Toxoplasma gondii Uncharacterized protein (TGGT1_259630)

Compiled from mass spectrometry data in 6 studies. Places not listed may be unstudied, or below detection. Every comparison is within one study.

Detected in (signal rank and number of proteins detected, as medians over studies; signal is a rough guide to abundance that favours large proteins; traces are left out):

  tachyzoites	rank 740 of 4400 (3 studies, 730 to 2100)
  cultured cells	rank 790 of 2600 (1 study)

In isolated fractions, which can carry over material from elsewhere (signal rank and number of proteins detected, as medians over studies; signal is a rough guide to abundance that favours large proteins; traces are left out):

  tachyzoites, cytoskeleton	rank 160 of 980 (1 study)

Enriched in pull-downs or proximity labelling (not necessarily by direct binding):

  TgTEP-TurboID vs wild type, 30 min biotin [streptavidin pull-downs of biotinylated proteins from Toxoplasma gondii RH tachyzoites]: 44-fold (n=3)